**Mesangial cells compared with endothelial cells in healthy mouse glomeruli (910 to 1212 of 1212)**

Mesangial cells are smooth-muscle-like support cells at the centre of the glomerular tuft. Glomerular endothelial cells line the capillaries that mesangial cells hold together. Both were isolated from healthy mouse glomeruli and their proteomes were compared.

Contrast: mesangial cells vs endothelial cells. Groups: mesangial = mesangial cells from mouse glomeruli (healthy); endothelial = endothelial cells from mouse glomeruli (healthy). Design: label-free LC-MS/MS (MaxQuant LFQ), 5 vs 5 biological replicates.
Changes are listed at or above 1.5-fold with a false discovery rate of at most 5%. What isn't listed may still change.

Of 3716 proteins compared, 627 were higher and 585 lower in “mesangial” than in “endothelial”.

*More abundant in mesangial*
symbol	description	fold_change	replicates_agreeing
Cyc1	Cytochrome c1, heme protein, mitochondrial	1.8x	5/5
Ptgr3	Prostaglandin reductase-3	1.8x	5/5
Slc25a5	ADP/ATP translocase 2	1.8x	5/5
Fkbp5	Peptidyl-prolyl cis-trans isomerase FKBP5	1.8x	5/5
Capza2	F-actin-capping protein subunit alpha-2	1.8x	5/5
Comt	Catechol O-methyltransferase	1.8x	5/5
Sorbs1	Sorbin and SH3 domain-containing protein 1	1.8x	5/5
Tsn	Translin	1.8x	5/5
Snta1	Alpha-1-syntrophin	1.8x	4/4
Rnf2	E3 ubiquitin-protein ligase RING2	1.8x	4/4
Nadk2	NAD kinase 2, mitochondrial	1.8x	5/5
Hexb	Beta-hexosaminidase subunit beta	1.8x	5/5
Tmt1a	Methyltransferase like 7A1	1.8x	5/5
Fahd1	Oxaloacetate tautomerase FAHD1, mitochondrial	1.8x	4/4
Mrrf	Ribosome-recycling factor, mitochondrial	1.8x	4/4
Hsdl1	Inactive hydroxysteroid dehydrogenase-like protein 1	1.8x	5/5
Tns2	Tensin-2	1.8x	5/5
Fads1	Acyl-CoA (8-3)-desaturase	1.8x	4/4
Lancl1	Glutathione S-transferase LANCL1	1.8x	5/5
Blmh	Bleomycin hydrolase	1.8x	5/5
Fmo5	Flavin-containing monooxygenase 5	1.8x	5/5
Me2	NAD-dependent malic enzyme, mitochondrial	1.8x	4/5
Psmb7	Proteasome subunit beta type-7	1.8x	5/5
Cnpy2	Protein canopy homolog 2	1.8x	5/5
Marchf5	E3 ubiquitin-protein ligase MARCHF5	1.8x	4/4
Pdha1	Pyruvate dehydrogenase E1 component subunit alpha, somatic form, mitochondrial	1.8x	5/5
Rhpn2	Rhophilin-2	1.8x	3/3
Tmem11	Transmembrane protein 11, mitochondrial	1.8x	5/5
Ndufa13	NADH dehydrogenase [ubiquinone] 1 alpha subcomplex subunit 13	1.8x	4/5
Aarsd1	Alanyl-tRNA editing protein Aarsd1	1.7x	5/5
Champ1	Chromosome alignment-maintaining phosphoprotein 1	1.7x	4/4
Ppp1r9b	Neurabin-2	1.7x	5/5
Ccdc134	Coiled-coil domain-containing protein 134	1.7x	5/5
Mpv17	Mitochondrial inner membrane protein Mpv17	1.7x	4/4
Etfa	Electron transfer flavoprotein subunit alpha, mitochondrial	1.7x	5/5
Cbr4	3-oxoacyl-[acyl-carrier-protein] reductase	1.7x	5/5
Cyrib	CYFIP-related Rac1 interactor B	1.7x	5/5
Mfn2	Mitofusin-2	1.7x	5/5
Clpx	ATP-dependent clpX-like chaperone, mitochondrial	1.7x	5/5
Bphl	Serine hydrolase BPHL	1.7x	5/5
Bcar1	Breast cancer anti-estrogen resistance protein 1	1.7x	5/5
Ndufs2	NADH dehydrogenase [ubiquinone] iron-sulfur protein 2, mitochondrial	1.7x	5/5
Bckdhb	2-oxoisovalerate dehydrogenase subunit beta, mitochondrial	1.7x	5/5
Rfc2	Replication factor C subunit 2	1.7x	3/3
Ptpn11	Tyrosine-protein phosphatase non-receptor type 11	1.7x	5/5
Vwa8	von Willebrand factor A domain-containing protein 8	1.7x	5/5
Pkd2	Polycystin-2	1.7x	5/5
Sec11a	Signal peptidase complex catalytic subunit SEC11A	1.7x	5/5
Zc3h7b	Zinc finger CCCH type containing 7B	1.7x	5/5
Mapkap1	Target of rapamycin complex 2 subunit MAPKAP1	1.7x	2/2
Tmco1	Calcium load-activated calcium channel	1.7x	5/5
Cpne3	Copine-3	1.7x	5/5
Nudt16l1	Tudor-interacting repair regulator protein	1.7x	4/4
Ublcp1	Ubiquitin-like domain-containing CTD phosphatase 1	1.7x	5/5
Tpi1	Triosephosphate isomerase	1.7x	4/5
Sh3bp1	SH3 domain-binding protein 1	1.7x	4/4
Top2b	DNA topoisomerase 2-beta	1.7x	5/5
Q91V76	Ester hydrolase C11orf54 homolog	1.7x	5/5
Arl6	ADP-ribosylation factor-like protein 6	1.7x	4/4
Slc25a10	Mitochondrial dicarboxylate carrier	1.7x	5/5
Ppfibp1	Liprin-beta-1	1.7x	5/5
Hddc3	Guanosine-3',5'-bis(diphosphate) 3'-pyrophosphohydrolase MESH1	1.7x	4/4
Dld	Dihydrolipoyl dehydrogenase, mitochondrial	1.7x	5/5
Nfs1	Cysteine desulfurase	1.7x	5/5
Stat6	Signal transducer and transcription activator 6	1.7x	4/4
Pnpla8	Calcium-independent phospholipase A2-gamma	1.7x	5/5
Tomm40l	Mitochondrial import receptor subunit TOM40B	1.7x	3/3
Lmf1	Lipase maturation factor 1	1.7x	4/4
Slc25a4	ADP/ATP translocase 1	1.7x	5/5
Prpsap1	Phosphoribosyl pyrophosphate synthase-associated protein 1	1.7x	5/5
Ddx1	ATP-dependent RNA helicase DDX1	1.7x	5/5
Hibch	3-hydroxyisobutyryl-CoA hydrolase, mitochondrial	1.7x	5/5
H1-4	Histone H1.4	1.7x	5/5
Atp2c1	Calcium-transporting ATPase type 2C member 1	1.7x	5/5
Gnas	Guanine nucleotide-binding protein G(s) subunit alpha isoforms short	1.7x	4/5
Spcs3	Signal peptidase complex subunit 3	1.7x	4/4
Tmppe	Transmembrane protein with metallophosphoesterase domain	1.7x	4/4
Cyb5a	Cytochrome b5	1.7x	5/5
Epb41l2	Band 4.1-like protein 2	1.7x	5/5
Atp2a2	Sarcoplasmic/endoplasmic reticulum calcium ATPase 2	1.7x	5/5
Stoml2	Stomatin-like protein 2, mitochondrial	1.7x	5/5
Chkb	Choline/ethanolamine kinase	1.7x	4/5
Acat1	Acetyl-CoA acetyltransferase, mitochondrial	1.6x	5/5
Ppa1	Inorganic pyrophosphatase	1.6x	5/5
Psme3	Proteasome activator complex subunit 3	1.6x	5/5
Dlst	Dihydrolipoyllysine-residue succinyltransferase component of 2-oxoglutarate dehydrogenase complex, mitochondrial	1.6x	5/5
Cs	Citrate synthase, mitochondrial	1.6x	5/5
Coro1b	Coronin-1B	1.6x	5/5
Nbeal1	Neurobeachin like 1	1.6x	5/5
Slc44a1	Choline transporter-like protein 1	1.6x	4/4
Uqcrc2	Cytochrome b-c1 complex subunit 2, mitochondrial	1.6x	5/5
Prdx3	Thioredoxin-dependent peroxide reductase, mitochondrial	1.6x	5/5
Plekha5	Pleckstrin homology domain containing, family A member 5	1.6x	5/5
Lyrm4	LYR motif-containing protein 4	1.6x	4/4
Maip1	m-AAA protease-interacting protein 1, mitochondrial	1.6x	3/3
Nrp1	Neuropilin-1	1.6x	5/5
Arhgap1	Rho GTPase-activating protein 1	1.6x	5/5
Galnt1	Polypeptide N-acetylgalactosaminyltransferase 1	1.6x	5/5
Mdh2	Malate dehydrogenase, mitochondrial	1.6x	5/5
Nit1	Deaminated glutathione amidase	1.6x	5/5
Pdpr	Pyruvate dehydrogenase phosphatase regulatory subunit, mitochondrial	1.6x	5/5
Aco1	Cytoplasmic aconitate hydratase	1.6x	5/5
Ccdc51	Mitochondrial potassium channel	1.6x	5/5
Slc25a3	Solute carrier family 25 member 3	1.6x	5/5
Eif3f	Eukaryotic translation initiation factor 3 subunit F	1.6x	5/5
Ano10	Anoctamin-10	1.6x	5/5
Rtcb	RNA-splicing ligase RtcB homolog	1.6x	5/5
Ppp1ca	Serine/threonine-protein phosphatase PP1-alpha catalytic subunit	1.6x	5/5
Rock2	Rho-associated protein kinase 2	1.6x	5/5
Gcdh	Glutaryl-CoA dehydrogenase, mitochondrial	1.6x	5/5
Lrrfip1	Leucine-rich repeat flightless-interacting protein 1	1.6x	5/5
Pdhb	Pyruvate dehydrogenase E1 component subunit beta, mitochondrial	1.6x	5/5
Rab31	Ras-related protein Rab-31	1.6x	4/5
Ldhb	L-lactate dehydrogenase B chain	1.6x	5/5
Uqcrc1	Cytochrome b-c1 complex subunit 1, mitochondrial	1.6x	5/5
Nfkb2	Nuclear factor NF-kappa-B p100 subunit	1.6x	5/5
Adcy6	Adenylate cyclase type 6	1.6x	5/5
Pitrm1	Presequence protease, mitochondrial	1.6x	5/5
Ubr1	E3 ubiquitin-protein ligase UBR1	1.6x	5/5
Ppp1cc	Serine/threonine-protein phosphatase PP1-gamma catalytic subunit	1.6x	5/5
Fhod1	FH1/FH2 domain-containing protein 1	1.6x	5/5
Arpc5	Actin-related protein 2/3 complex subunit 5	1.6x	5/5
Unc45a	Protein unc-45 homolog A	1.6x	5/5
Acad8	Isobutyryl-CoA dehydrogenase, mitochondrial	1.6x	5/5
Atad1	Outer mitochondrial transmembrane helix translocase	1.6x	5/5
Mtx1	Metaxin-1	1.6x	5/5
Snx17	Sorting nexin-17	1.6x	5/5
Mmut	Methylmalonyl-CoA mutase, mitochondrial	1.6x	5/5
Slc25a11	Mitochondrial 2-oxoglutarate/malate carrier protein	1.6x	5/5
Fcgrt	IgG receptor FcRn large subunit p51	1.6x	4/5
Hk1	Hexokinase-1	1.6x	5/5
Cpt1a	Carnitine O-palmitoyltransferase 1, liver isoform	1.6x	5/5
Cycs	Cytochrome c, somatic	1.6x	5/5
Iars2	Isoleucine--tRNA ligase, mitochondrial	1.6x	5/5
Ccdc90b	Coiled-coil domain-containing protein 90B, mitochondrial	1.6x	5/5
Stk24	Serine/threonine-protein kinase 24	1.6x	5/5
Arpc3	Actin-related protein 2/3 complex subunit 3	1.6x	5/5
Acaa1a/Acaa1b	3-ketoacyl-CoA thiolase A, peroxisomal	1.6x	5/5
Bckdha	2-oxoisovalerate dehydrogenase subunit alpha, mitochondrial	1.6x	5/5
Lamc1	Laminin subunit gamma-1	1.6x	5/5
Wdr1	WD repeat-containing protein 1	1.6x	5/5
Mrps6	Small ribosomal subunit protein bS6m	1.6x	3/3
Sucla2	Succinate--CoA ligase [ADP-forming] subunit beta, mitochondrial	1.6x	5/5
Clpb	Mitochondrial disaggregase	1.5x	5/5
Cttn	Src substrate cortactin	1.5x	5/5
Lmnb1	Lamin-B1	1.5x	5/5
Lrrfip2	Leucine-rich repeat flightless-interacting protein 2	1.5x	5/5
Capzb	F-actin-capping protein subunit beta	1.5x	5/5
Arpc1a	Actin-related protein 2/3 complex subunit 1A	1.5x	5/5
Etfb	Electron transfer flavoprotein subunit beta	1.5x	5/5
Hadha	Trifunctional enzyme subunit alpha, mitochondrial	1.5x	5/5
Nmnat1	Nicotinamide/nicotinic acid mononucleotide adenylyltransferase 1	1.5x	5/5
Kif3b	Kinesin-like protein KIF3B	1.5x	5/5
Zbtb20	Zinc finger and BTB domain-containing protein 20	1.5x	4/4
Bcat2	Branched-chain-amino-acid aminotransferase, mitochondrial	1.5x	5/5
Glg1	Golgi apparatus protein 1	1.5x	5/5
Iqgap1	Ras GTPase-activating-like protein IQGAP1	1.5x	5/5
Atp1a1	Sodium/potassium-transporting ATPase subunit alpha-1	1.5x	5/5
Acads	Short-chain specific acyl-CoA dehydrogenase, mitochondrial	1.5x	5/5
Echs1	Enoyl-CoA hydratase, mitochondrial	1.5x	5/5
Gpx4	Phospholipid hydroperoxide glutathione peroxidase GPX4	1.5x	5/5
Acp1	Low molecular weight phosphotyrosine protein phosphatase	1.5x	4/4
Csnk2b	Casein kinase II subunit beta	1.5x	5/5
Hadhb	Trifunctional enzyme subunit beta, mitochondrial	1.5x	5/5
Hspd1	60 kDa heat shock protein, mitochondrial	1.5x	5/5
Aldoa	Fructose-bisphosphate aldolase A	1.5x	5/5
Ethe1	Persulfide dioxygenase ETHE1, mitochondrial	1.5x	5/5
Hsd17b4	Peroxisomal multifunctional enzyme type 2	1.5x	5/5
Poglut3	Protein O-glucosyltransferase 3	1.5x	4/4

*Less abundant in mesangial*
gene	name	fold_change	replicates_agreeing
Ccdc93	Coiled-coil domain-containing protein 93	1.7x	5/5
Rabgap1	Rab GTPase-activating protein 1	1.7x	5/5
Vps13c	Intermembrane lipid transfer protein VPS13C	1.7x	5/5
Bop1	Ribosome biogenesis protein BOP1	1.7x	5/5
Sars1	Serine--tRNA ligase, cytoplasmic	1.7x	5/5
Acyp1	Acylphosphatase-1	1.7x	2/2
Adsl	Adenylosuccinate lyase	1.7x	5/5
Rapgef2	Rap guanine nucleotide exchange factor 2	1.7x	5/5
Gclc	Glutamate--cysteine ligase catalytic subunit	1.7x	5/5
Anp32a	Acidic leucine-rich nuclear phosphoprotein 32 family member A	1.7x	5/5
Dpysl3	Dihydropyrimidinase-like 3	1.7x	5/5
Gmpr2	GMP reductase 2	1.7x	5/5
Clasp2	CLIP-associating protein 2	1.7x	5/5
Atl3	Atlastin-3	1.7x	5/5
Sod1	Superoxide dismutase [Cu-Zn]	1.7x	5/5
Serbp1	SERPINE1 mRNA-binding protein 1	1.7x	5/5
Rrbp1	Ribosome-binding protein 1	1.7x	5/5
Sarnp	SAP domain-containing ribonucleoprotein	1.7x	5/5
Grb2	Growth factor receptor-bound protein 2	1.7x	5/5
Cdc73	Parafibromin	1.7x	5/5
Zc3h4	Zinc finger CCCH domain-containing protein 4	1.7x	5/5
Ybx1	Y-box-binding protein 1	1.7x	5/5
Sp110	Sp110 nuclear body protein	1.7x	3/3
Wapl	Wings apart-like protein homolog	1.7x	5/5
Srm	Spermidine synthase	1.7x	5/5
Wasf2	Actin-binding protein WASF2	1.7x	5/5
Yy1	Transcriptional repressor protein YY1	1.7x	5/5
Rbm22	Pre-mRNA-splicing factor RBM22	1.7x	5/5
Washc4	WASH complex subunit 4	1.7x	4/4
Wnk1	Serine/threonine-protein kinase WNK1	1.7x	4/4
Arhgdia	Rho GDP-dissociation inhibitor 1	1.7x	5/5
Ccdc22	Coiled-coil domain-containing protein 22	1.7x	5/5
Scamp4	Secretory carrier-associated membrane protein 4	1.7x	3/3
Exoc8	Exocyst complex component 8	1.7x	5/5
Lyn	Tyrosine-protein kinase Lyn	1.7x	5/5
Ythdf1	YTH domain-containing family protein 1	1.7x	3/3
Coro7	Coronin-7	1.7x	5/5
Ttc7b	Tetratricopeptide repeat protein 7B	1.7x	2/2
Lman1	Protein ERGIC-53	1.7x	5/5
Nt5c2	Cytosolic purine 5'-nucleotidase	1.7x	4/4
Sp1	Transcription factor Sp1	1.7x	3/3
Dynll1	Dynein light chain 1, cytoplasmic	1.7x	5/5
Anxa2	Annexin A2	1.7x	5/5
Pcif1	mRNA (2'-O-methyladenosine-N(6)-)-methyltransferase	1.7x	5/5
Exoc4	Exocyst complex component 4	1.7x	5/5
Dock6	Dedicator of cytokinesis protein 6	1.7x	5/5
Rnmt	mRNA cap guanine-N(7) methyltransferase	1.7x	4/4
Xpnpep1	Xaa-Pro aminopeptidase 1	1.7x	5/5
Sf1	Splicing factor 1	1.6x	5/5
Son	Protein SON	1.6x	5/5
Slc44a2	Choline transporter-like protein 2	1.6x	5/5
Lta4h	Leukotriene A-4 hydrolase	1.6x	5/5
Dhx16	Pre-mRNA-splicing factor ATP-dependent RNA helicase DHX16	1.6x	3/3
Acbd3	Golgi resident protein GCP60	1.6x	5/5
Ptbp3	Polypyrimidine tract-binding protein 3	1.6x	5/5
Dpysl2	Dihydropyrimidinase-related protein 2	1.6x	5/5
Otud7b	OTU domain-containing protein 7B	1.6x	3/3
Glrx3	Glutaredoxin-3	1.6x	4/5
Stxbp1	Syntaxin-binding protein 1	1.6x	5/5
Xpo5	Exportin-5	1.6x	5/5
Rdh11	Retinol dehydrogenase 11	1.6x	5/5
Bclaf1	Bcl-2-associated transcription factor 1	1.6x	5/5
Hdgf	Hepatoma-derived growth factor	1.6x	5/5
Ctdp1	RNA polymerase II subunit A C-terminal domain phosphatase	1.6x	5/5
Fut8	Alpha-(1,6)-fucosyltransferase	1.6x	3/3
Cdipt	CDP-diacylglycerol--inositol 3-phosphatidyltransferase	1.6x	5/5
Serpinb6	Serpin B6	1.6x	5/5
Rps28	Small ribosomal subunit protein eS28	1.6x	5/5
Czib	CXXC motif containing zinc binding protein	1.6x	5/5
Ebna1bp2	Probable rRNA-processing protein EBP2	1.6x	5/5
Nup188	Nucleoporin NUP188	1.6x	5/5
Clptm1	Putative lipid scramblase CLPTM1	1.6x	5/5
Vars1	Valine--tRNA ligase	1.6x	5/5
Eml4	Echinoderm microtubule-associated protein-like 4	1.6x	5/5
Rabep1	Rab GTPase-binding effector protein 1	1.6x	4/4
Scrn2	Secernin-2	1.6x	5/5
Dtd1	D-aminoacyl-tRNA deacylase 1	1.6x	5/5
Rab1a	Ras-related protein Rab-1A	1.6x	5/5
Exosc9	Exosome complex component RRP45	1.6x	3/3
Nudc	Nuclear migration protein nudC	1.6x	5/5
Bax	Apoptosis regulator BAX	1.6x	3/3
Isg20l2	Interferon-stimulated 20 kDa exonuclease-like 2	1.6x	5/5
Scamp3	Secretory carrier-associated membrane protein 3	1.6x	5/5
Sh3glb1	Endophilin-B1	1.6x	5/5
Rmdn3	Regulator of microtubule dynamics protein 3	1.6x	4/4
Ap1s2	AP-1 complex subunit sigma-2	1.6x	4/4
Hdlbp	Vigilin	1.6x	5/5
Ddx19a	ATP-dependent RNA helicase DDX19A	1.6x	5/5
Sbds	Ribosome maturation protein SBDS	1.6x	5/5
Znf326	DBIRD complex subunit ZNF326	1.6x	5/5
Eps15	Epidermal growth factor receptor substrate 15	1.6x	5/5
Ripk1	Receptor-interacting serine/threonine-protein kinase 1	1.6x	5/5
Blvra	Biliverdin reductase A	1.6x	5/5
Vipas39	Spermatogenesis-defective protein 39 homolog	1.6x	5/5
Sec23b	Protein transport protein Sec23B	1.6x	5/5
Arfgef2	Brefeldin A-inhibited guanine nucleotide-exchange protein 2	1.6x	4/4
Clint1	Clathrin interactor 1	1.6x	5/5
Parp1	Poly [ADP-ribose] polymerase 1	1.6x	5/5
Trappc12	Trafficking protein particle complex subunit 12	1.6x	5/5
Ykt6	Synaptobrevin homolog YKT6	1.6x	5/5
Crip2	Cysteine-rich protein 2	1.6x	5/5
Syne2	Nesprin-2	1.6x	5/5
Psmd9	26S proteasome non-ATPase regulatory subunit 9	1.6x	5/5
Trappc8	Trafficking protein particle complex 8	1.6x	5/5
Terf2	Telomeric repeat-binding factor 2	1.5x	3/3
Tsg101	Tumor susceptibility gene 101 protein	1.5x	4/4
Exoc2	Exocyst complex component 2	1.5x	5/5
Iqsec1	IQ motif and SEC7 domain-containing protein 1	1.5x	5/5
Asap1	Arf-GAP with SH3 domain, ANK repeat and PH domain-containing protein 1	1.5x	5/5
Gbf1	Golgi-specific brefeldin A-resistance guanine nucleotide exchange factor 1	1.5x	4/5
Eif4h	Eukaryotic translation initiation factor 4H	1.5x	5/5
Trip11	Thyroid hormone receptor interactor 11	1.5x	5/5
Gak	Cyclin-G-associated kinase	1.5x	5/5
Phf6	PHD finger protein 6	1.5x	5/5
Nsf	Vesicle-fusing ATPase	1.5x	5/5
Rela	Transcription factor p65	1.5x	5/5
Sugt1	Protein SGT1 homolog	1.5x	5/5
Ahctf1	Protein ELYS	1.5x	5/5
Tmem205	Transmembrane protein 205	1.5x	5/5
Ppm1g	Protein phosphatase 1G	1.5x	5/5
Acvrl1	Activin receptor type-1-like	1.5x	4/4
Nasp	Nuclear autoantigenic sperm protein	1.5x	5/5
Tbx3	T-box transcription factor TBX3	1.5x	3/3
Zc3hav1	Zinc finger CCCH-type antiviral protein 1	1.5x	5/5
Sec31a	Protein transport protein Sec31A	1.5x	5/5
Pfkp	ATP-dependent 6-phosphofructokinase, platelet type	1.5x	5/5
Tubb4b/Tubb4a	Tubulin beta-4B chain	1.5x	5/5
Atp6v1h	V-type proton ATPase subunit H	1.5x	5/5
Mob1a/Mob1b	MOB kinase activator 1A	1.5x	5/5
Dido1	Death-inducer obliterator 1	1.5x	5/5
Nmi	N-myc-interactor	1.5x	5/5
Rnf40	E3 ubiquitin-protein ligase BRE1B	1.5x	4/5
Nckap1	Nck-associated protein 1	1.5x	5/5
Tecpr1	Tectonin beta-propeller repeat-containing protein 1	1.5x	5/5